Title: RKM3 (Ribosomal lysine N-methyltransferase 3) in Saccharomyces cerevisiae

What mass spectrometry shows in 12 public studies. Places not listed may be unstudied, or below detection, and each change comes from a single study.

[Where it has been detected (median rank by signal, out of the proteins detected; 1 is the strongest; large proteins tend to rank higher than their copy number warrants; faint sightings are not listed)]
* cultured cells  #2200 of 4300 (10 studies, middle half 2000 to 2500)

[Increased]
* 42 °C for 30 min vs 25 °C, control strain — Saccharomyces cerevisiae anchor-away strain cells — 3.3-fold (n=3)

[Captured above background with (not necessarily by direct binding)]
* Mcm4-GFP pull-down vs untagged control, both untreated — GFP-trap pull-downs from Saccharomyces cerevisiae W303 cells — quantified only in Mcm4-GFP, untreated (n=4)